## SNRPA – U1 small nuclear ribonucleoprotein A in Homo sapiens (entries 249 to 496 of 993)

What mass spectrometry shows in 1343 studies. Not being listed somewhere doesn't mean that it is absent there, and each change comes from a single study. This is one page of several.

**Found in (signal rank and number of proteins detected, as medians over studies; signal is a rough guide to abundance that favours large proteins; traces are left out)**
* BE(2)-C cells	#860 of 5400 (2 studies, 700 to 1000)
* pluripotent stem cell-derived neurons	#750 of 4100 (1 study)
* LPS141 cells	#960 of 6600 (1 study)
* MDA-MB-436 cells	#480 of 1600 (1 study)
* OSU-CLL cells	#340 of 840 (1 study)
* U1 cells (Homo sapiens with Human immunodeficiency virus 1)	#950 of 6400 (1 study)
* neural stem cell spheroids	#610 of 2600 (1 study)
* hCMEC/D3 cells	#880 of 5500 (2 studies, 790 to 970)
* gingival epithelial cells	#400 of 1100 (1 study)
* PNT1A cells	#870 of 5300 (1 study)
* ovarian tumor	#1000 of 7300 (3 studies, 750 to 1600)
* PSN1 cells	#1100 of 8900 (1 study)
* HK-2 cells	#820 of 4600 (2 studies, 340 to 1300)
* A549 cells (Homo sapiens with Influenza B virus)	#880 of 5300 (1 study)
* DKFZ-BT66 cells	#910 of 5700 (1 study)
* iPSC-derived midbrain progenitor cells	#980 of 6700 (1 study)
* PEO1 cells	#960 of 6300 (1 study)
* regulatory T cells	#670 of 3100 (1 study)
* iPSC-derived cardiomyocyte differentiation culture	#800 of 4400 (1 study)
* Huh1 cells	#930 of 5900 (2 studies, 600 to 1300)
* ABC-1 cells	#700 of 3300 (1 study)
* MDA-MB-231 cells	#780 of 4200 (37 studies, middle half 600 to 1200)
* THP-1 macrophages	#770 of 4000 (10 studies, middle half 690 to 840)
* vertebra	#920 of 5700 (1 study)
* DU145 cells	#960 of 6200 (2 studies, 830 to 1100)
* MFM223 and MDA-MB-231 cells	#1000 of 6900 (1 study)
* activated CD4+ T cells	#720 of 3400 (1 study)
* MKL-1 cells (Homo sapiens with Merkel cell polyomavirus)	#770 of 3900 (1 study)
* MDA-MB-415 cells	#780 of 4000 (1 study)
* MDA-MB-468 cells	#920 of 5600 (5 studies, 790 to 2200)
* lung endothelial cells	#1100 of 8500 (1 study)
* PC-3 and PC-3M cells	#630 of 2600 (1 study)
* iPSC-derived midbrain dopaminergic neurons	#1000 of 6800 (2 studies, 570 to 1500)
* BT12 cells	#600 of 2400 (1 study)
* colorectal cancer organoids	#850 of 4600 (4 studies, 360 to 1500)
* DLD-1 cells	#780 of 3800 (9 studies, middle half 740 to 1100)
* intracellular in epithelial cells (Pseudomonas aeruginosa with Homo sapiens)	#820 of 4200 (1 study)
* MCF10A cells	#740 of 3400 (11 studies, middle half 620 to 1000)
* MelJuSo cells	#900 of 5000 (2 studies, 630 to 1200)
* NCI-H1975 cells	#940 of 5500 (2 studies, 600 to 1300)
* ARPE-19 cells	#1000 of 6600 (2 studies, 690 to 1400)
* SU.86.86 cells	#1100 of 7900 (1 study)
* JeKo-1 cells	#940 of 5500 (1 study)
* A375R cells	#960 of 5600 (1 study)
* HUVEC	#1000 of 6300 (6 studies, 380 to 1700)
* bone marrow mesenchymal progenitor cells	#750 of 3500 (1 study)
* peripheral blood mononuclear cells	#990 of 5900 (5 studies, 600 to 2800)
* THP-1 cells	#880 of 4600 (18 studies, middle half 650 to 1300)
* BT-474 cells	#980 of 5800 (4 studies, 380 to 2700)
* pericytes	#1000 of 6500 (1 study)
* naive T cells	#950 of 5400 (1 study)
* MCF-7 cells	#880 of 4600 (30 studies, middle half 570 to 1400)
* medulloblastoma	#1100 of 7700 (2 studies, 1000 to 1300)
* MM.1S cells	#980 of 5600 (8 studies, middle half 710 to 1400)
* SCC-25 cells	#750 of 3300 (1 study)
* pancreatic ductal adenocarcinoma xenograft (Homo sapiens with Mus musculus)	#690 of 2800 (1 study)
* BJ-5ta cells	#1100 of 6400 (1 study)
* iPSC-derived neural cells	#1200 of 8300 (1 study)
* HFF-1 cells (Homo sapiens with Human betaherpesvirus 5)	#940 of 5100 (1 study)
* osteosarcoma cells	#1100 of 7100 (1 study)
* neutrophils	#750 of 3200 (3 studies, 730 to 1000)
* blood outgrowth endothelial cells	#1200 of 8300 (1 study)
* WaGa cells (Homo sapiens with Merkel cell polyomavirus)	#860 of 4200 (1 study)
* liver endothelial cells	#1200 of 8400 (1 study)
* HepAD38 cells	#880 of 4400 (1 study)
* HBEC3-KT cells	#910 of 4600 (1 study)
* Huh7 cells (Homo sapiens with MERS coronavirus)	#1100 of 6900 (1 study)
* kidney tubular epithelial cells	#1300 of 9200 (1 study)
* OV81.2 cells	#1100 of 7200 (1 study)
* skin-derived mast cells	#860 of 4100 (1 study)
* PeTa cells	#810 of 3700 (1 study)
* OMM2.3 cells	#770 of 3300 (1 study)
* iPSC-derived astrocytes	#1100 of 6800 (4 studies, 930 to 1700)
* H1975 cells	#740 of 3000 (1 study)
* U251 cells	#1000 of 5400 (3 studies, 820 to 1800)
* SUP-T1 cells	#710 of 2700 (2 studies, 340 to 1100)
* triple-negative breast cancer cells	#650 of 2300 (1 study)
* Huh7 cells (Homo sapiens with Poliovirus)	#580 of 1800 (1 study)
* WM-266-4 cells	#680 of 2500 (1 study)
* NT2-D1 cells	#950 of 4800 (1 study)
* AMO-1 cells	#870 of 3900 (2 studies, 840 to 900)
* PC-3 cells	#1100 of 6400 (9 studies, middle half 560 to 1300)
* UM-UC-3 cells	#890 of 4100 (2 studies, 690 to 1100)
* cardiac endothelial cells	#1300 of 8400 (1 study)
* articular chondrocytes	#1200 of 7200 (1 study)
* lung airway cells	#540 of 1500 (1 study)
* SK-MEL-28 cells	#1200 of 7000 (2 studies, 780 to 1600)
* BT-20 cells	#1100 of 6000 (2 studies, 750 to 1400)
* iPSC-derived neurons	#1100 of 6800 (6 studies, 560 to 1600)
* spleen	#800 of 3200 (1 study)
* prostate cancer cells	#940 of 4500 (4 studies, 700 to 1100)
* 293T cells	#1000 of 5400 (2 studies, 740 to 1300)
* LN-18 cells	#670 of 2300 (1 study)
* NB1 cells	#1300 of 8300 (2 studies, 560 to 2000)
* Huh7 cells (Homo sapiens with SARS coronavirus)	#1100 of 6500 (1 study)
* intrahepatic cholangiocarcinoma cell lines	#730 of 2700 (1 study)
* craniopharyngioma	#850 of 3600 (1 study)
* honeycomb cyst airway	#840 of 3500 (1 study)
* HGEK-16 gingival keratinocytes	#790 of 3100 (1 study)
* H441 cells	#1200 of 7600 (3 studies, 120 to 1300)
* medulloblastoma tumor	#1300 of 8300 (1 study)
* 293T cells (Homo sapiens with Severe acute respiratory syndrome coronavirus 2)	#1200 of 7600 (1 study)
* giant cell tumor of bone cells	#1200 of 7000 (1 study)
* Huh7 cells (Homo sapiens with Severe acute respiratory syndrome coronavirus 2)	#1100 of 5900 (2 studies, 820 to 1400)
* enteroids	#1100 of 6300 (1 study)
* conventional CD4+ T cells	#780 of 3000 (1 study)
* HFFF-TERT fibroblasts	#1200 of 6900 (2 studies, 1100 to 1300)
* EA.hy926 cells	#1300 of 7900 (2 studies, 930 to 1600)
* chorionic villus	#380 of 680 (1 study)
* HaCaT cells	#910 of 3900 (7 studies, 340 to 1500)
* IGROV1 cells	#1100 of 5200 (1 study)
* ovary	#880 of 3600 (2 studies)
* embryoid bodies	#1200 of 7200 (1 study)
* trophectoderm stem cells	#800 of 3000 (1 study)
* HL-60 cells	#1000 of 4600 (6 studies, 500 to 1700)
* SK-N-BE(2)-C cells	#1000 of 4700 (1 study)
* bronchial epithelial cells (Homo sapiens with Severe acute respiratory syndrome-related coronavirus)	#1100 of 5400 (1 study)
* fibroblasts (Homo sapiens with human cytomegalovirus)	#1200 of 6600 (1 study)
* MKN cells	#700 of 2200 (1 study)
* glioma stem cells	#1300 of 7000 (3 studies, 940 to 1400)
* NCH82 cells	#760 of 2600 (1 study)
* T47D cells	#980 of 4300 (8 studies, middle half 640 to 1200)
* JSQ-3 cells	#850 of 3300 (1 study)
* OVCAR-8 cells	#1200 of 6000 (3 studies, 310 to 1600)
* dermal microvascular endothelial cells	#1200 of 6700 (2 studies, 1000 to 1400)
* pancreatic duct-like organoids	#1100 of 5200 (2 studies, 1000 to 1100)
* HFFF-TERT fibroblasts (Homo sapiens with Vaccinia virus)	#1200 of 6900 (2 studies, 1200 to 1300)
* cholangiocytes	#1300 of 7500 (1 study)
* myotubes	#760 of 2500 (3 studies, 670 to 1400)
* SK-MEL-2 cells	#1200 of 6600 (1 study)
* WPMY-1 cells	#840 of 3100 (1 study)
* Ewing sarcoma xenograft tumors (Homo sapiens with Mus musculus)	#1100 of 5600 (1 study)
* NB4 cells	#1100 of 4900 (2 studies, 860 to 1300)
* Burkitt lymphoma tumor	#1100 of 4900 (1 study)
* hepatic stellate cells	#1200 of 6400 (1 study)
* neuroblastoma cells	#790 of 2700 (2 studies, 770 to 800)
* kidney tubulointerstitium	#1300 of 6800 (1 study)
* SQ20B cells	#860 of 3200 (1 study)
* fibroblasts (Homo sapiens with Murine respirovirus)	#1300 of 7300 (1 study)
* SeAx cells	#900 of 3500 (1 study)
* SK-BR-3 cells	#1100 of 5600 (3 studies, 640 to 2500)
* HFFF-TERT fibroblasts (Homo sapiens with human cytomegalovirus)	#1200 of 5800 (1 study)
* NCI-H1568 cells	#1300 of 7200 (1 study)
* glioblastoma primary cells	#870 of 3200 (1 study)
* lentoid bodies	#1400 of 8700 (1 study)
* lung	#860 of 3100 (9 studies, middle half 750 to 1400)
* cortical organoids	#1100 of 4900 (4 studies, 850 to 1300)
* MOLT-4 cells	#1200 of 5600 (2 studies)
* colorectal adenoma	#1100 of 5200 (2 studies, 1000 to 1200)
* LX-2 cells	#1300 of 7300 (2 studies, 1100 to 1500)
* astrocytes	#1100 of 4800 (2 studies, 840 to 1300)
* tumor pericytes	#1200 of 5600 (1 study)
* stratum corneum	#930 of 3500 (1 study)
* KARPAS-45 cells	#910 of 3400 (1 study)
* A431/CCKBR cells	#940 of 3500 (1 study)
* LS174T cells	#1100 of 4700 (2 studies, 940 to 1200)
* RPMI-8226 cells	#1200 of 6200 (2 studies, 1100 to 1400)
* A549 cells (Homo sapiens with Severe acute respiratory syndrome coronavirus 2)	#1000 of 4100 (4 studies, 470 to 1300)
* hESC-derived organoids	#1300 of 7200 (1 study)
* epidermal keratinocytes	#920 of 3400 (2 studies, 520 to 1300)
* C-28/I2 cells	#980 of 3800 (1 study)
* KGN cells	#1000 of 4100 (3 studies, 1000 to 1700)
* foreskin fibroblasts	#880 of 3000 (3 studies, 820 to 1900)
* Panc-1 cells	#1200 of 5600 (8 studies, middle half 880 to 1700)
* MNT-1 cells	#1200 of 5800 (2 studies, 630 to 1800)
* SU-DIPGXIII cells	#820 of 2600 (1 study)
* bronchial epithelial cells (Homo sapiens with Severe acute respiratory syndrome coronavirus 2)	#1200 of 5400 (1 study)
* gastric tumor tissue	#620 of 1500 (1 study)
* U-87 MG cells	#1200 of 5200 (4 studies, 890 to 1500)
* HMy2.C1R cells	#1400 of 7700 (1 study)
* P12-ICHIKAWA cells	#930 of 3300 (1 study)
* gingiva	#610 of 1400 (1 study)
* CD8+ T cells	#780 of 2400 (4 studies, 480 to 850)
* low-density neutrophils	#920 of 3200 (1 study)
* THP-1 cells (Homo sapiens with Semliki Forest virus)	#1100 of 4900 (1 study)
* KMS-34 cells	#1100 of 4700 (1 study)
* ovarian carcinoma	#1100 of 4400 (1 study)
* LOUCY cells	#980 of 3600 (1 study)
* pancreatic cancer cells	#1300 of 6300 (3 studies, 1300 to 1900)
* synovial membrane	#1400 of 7000 (1 study)
* HFFF-TERT fibroblasts (Homo sapiens with Human betaherpesvirus 5)	#1400 of 7000 (2 studies, 1000 to 1700)
* skin fibroblasts	#1100 of 4100 (7 studies, 400 to 1300)
* 451Lu cells	#1000 of 4000 (1 study)
* MD55A3 cells	#1500 of 7700 (1 study)
* acute myeloid leukemia cells	#1100 of 4300 (1 study)
* pancreatic tumor	#1200 of 5100 (4 studies, 740 to 1500)
* RPTEC/TERT1 cells	#960 of 3300 (2 studies, 630 to 1300)
* PEER cells	#970 of 3400 (1 study)
* HGEK-16 gingival keratinocytes (Homo sapiens with Aggregatibacter aphrophilus with Aggregatibacter actinomycetemcomitans)	#960 of 3300 (1 study)
* NCI-H292 cells	#1300 of 6000 (1 study)
* iPSC-derived cortical neurons	#1200 of 5500 (2 studies, 670 to 1800)
* GAMG cells	#1400 of 7000 (2 studies, 1200 to 1600)
* HGEK-16 gingival keratinocytes (Homo sapiens with Aggregatibacter aphrophilus)	#960 of 3300 (1 study)
* CCRF-CEM cells	#1000 of 3600 (1 study)
* podocytes	#870 of 2700 (2 studies, 560 to 1200)
* LM2 cells	#1400 of 7400 (1 study)
* C3A cells	#990 of 3400 (1 study)
* NUGC cells	#800 of 2200 (1 study)
* SNU-387 cells	#1300 of 6300 (2 studies, 870 to 1800)
* ALL-SIL cells	#970 of 3300 (1 study)
* Huh-7 Lunet cells	#880 of 2700 (1 study)
* pancreatic β-like cell spheroids	#820 of 2400 (1 study)
* Expi293F cells	#990 of 3400 (1 study)
* HPB-ALL cells	#970 of 3200 (1 study)
* LN-229 cells	#910 of 2900 (1 study)
* Panc 10.05 cells	#1300 of 5500 (1 study)
* tumor-associated macrophages	#1200 of 4700 (2 studies, 510 to 1800)
* IMR-90 cells	#1500 of 7500 (1 study)
* circulating osteoprogenitor cells	#910 of 2900 (1 study)
* mesangial cells	#1400 of 6800 (1 study)
* pancreatic islets	#1200 of 4700 (3 studies, 680 to 2100)
* SUIT-2.028 cells	#710 of 1700 (1 study)
* VM-Cub-1 cells	#840 of 2400 (1 study)
* AML blasts	#1300 of 5800 (2 studies, 990 to 1600)
* GSC456 glioblastoma stem cells	#1400 of 7000 (1 study)
* melanoma	#1500 of 7300 (3 studies, 670 to 2100)
* HUVEC-CS cells	#1300 of 5900 (1 study)
* brain microvascular endothelial cells	#1200 of 4900 (5 studies, 1000 to 1500)
* air-liquid interface bronchial epithelial cultures (Homo sapiens with Rhinovirus C)	#750 of 1900 (1 study)
* H1688 cells	#800 of 2200 (1 study)
* breast tumor	#1100 of 4100 (7 studies, 500 to 2100)
* iPSC-derived cardiomyocytes	#990 of 3300 (7 studies, 530 to 1500)
* iPSC-derived microglia	#1400 of 6500 (3 studies, 950 to 1400)
* high-grade glioma	#1000 of 3500 (2 studies, 950 to 1100)
* head and neck squamous cell carcinoma tumor	#1700 of 9200 (1 study)
* HSB-2 cells	#1000 of 3300 (1 study)
* BeWo b30 cells	#1100 of 4000 (1 study)
* OCI-Ly1 cells	#1600 of 7900 (1 study)
* LNCaP AI cells	#1400 of 6700 (1 study)
* A549-hACE2 cells	#1400 of 6700 (1 study)
* intestinal organoid monolayers (Homo sapiens with microbial community)	#1400 of 6300 (1 study)
* umbilical vein endothelial cells	#1100 of 4100 (6 studies, 420 to 1500)
* NCI-H1650 cells	#1000 of 3300 (1 study)
* nasal mucosa	#1100 of 4000 (1 study)
* HaCaT cells (Homo sapiens with Human alphaherpesvirus 1)	#1300 of 5800 (1 study)
* lung alveoli	#730 of 1700 (1 study)
* bone marrow plasma cells	#1200 of 4900 (2 studies, 1100 to 1300)
* glioblastoma cells	#1300 of 5000 (6 studies, 350 to 4600)
* TT cells	#1600 of 8100 (1 study)
* A549-hACE2 cells (Homo sapiens with Severe acute respiratory syndrome coronavirus 2)	#1500 of 6700 (1 study)
* cartilage chondrocytes	#990 of 3100 (1 study)
* HFE cells	#730 of 1700 (1 study)
* RPE1 cells	#990 of 3000 (5 studies, 660 to 1200)
* MEG-01 cells	#1500 of 7300 (2 studies, 1200 to 1900)
* small airway	#920 of 2600 (1 study)
* H1792 cells	#970 of 2900 (1 study)
* SCC61 cells	#1000 of 3300 (1 study)
* 92-1 cells	#980 of 2900 (1 study)